Title: Library-matched metabolites in a methanol extract of the red seaweed Asparagopsis taxiformis from Kona, Hawaii

The red alga Asparagopsis taxiformis, a seaweed known for its halogenated natural products, was collected off Kona, Hawaii. Thalli were extracted in 50% aqueous methanol and profiled by untargeted LC-MS/MS. Compounds were named by matching fragment spectra to reference libraries, which identifies only a small share of what is present.

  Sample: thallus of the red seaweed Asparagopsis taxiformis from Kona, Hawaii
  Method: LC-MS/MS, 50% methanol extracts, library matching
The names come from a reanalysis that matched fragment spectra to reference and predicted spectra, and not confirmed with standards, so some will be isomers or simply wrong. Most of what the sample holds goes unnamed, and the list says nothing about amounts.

Adenine; Guanine; N6-Succinyladenosine; Phenylalanine; Riboflavin.

Every named compound is a common primary metabolite, chiefly purine bases and nucleosides, phenylalanine and riboflavin. The brominated compounds the genus is known for are not among these names, which reflects the reach of spectral libraries more than the chemistry of the alga.